# SG-4 (Glycosyltransferase) in Glycine max [I1J5P9]

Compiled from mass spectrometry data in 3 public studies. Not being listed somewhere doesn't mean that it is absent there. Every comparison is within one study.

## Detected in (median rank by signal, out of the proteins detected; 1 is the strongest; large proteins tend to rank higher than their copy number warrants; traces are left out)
* alternative protein food  #1500 of 4300 (1 study)
* seed  #1400 of 3500 (1 study)
* root  #2200 of 5500 (1 study)

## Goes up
* flooding (2 days) vs non-flooded, in mutant line — roots including hypocotyl of 4-day-old soybean seedlings, flooding-tolerant mutant line — 1.9x (n=3)